**BARD1 protein (BARD1), Xenopus laevis [B7ZR58]**

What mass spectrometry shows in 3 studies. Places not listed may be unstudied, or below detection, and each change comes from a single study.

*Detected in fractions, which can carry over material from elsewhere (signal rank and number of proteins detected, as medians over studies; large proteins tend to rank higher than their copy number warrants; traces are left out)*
• egg extract, chromatin | #180 of 1100 (1 study)

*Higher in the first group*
• chromatin-bound proteins from sperm chromatin incubated in Xenopus laevis egg extract; UV-C (2000 J/m2) treated vs untreated sperm chromatin, both in mock-depleted extract: 3.2x (n=4)

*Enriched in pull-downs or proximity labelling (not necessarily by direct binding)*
• DNA-bead pull-downs from Xenopus laevis egg extract; DNA beads vs control: quantified only in DNA (n=4)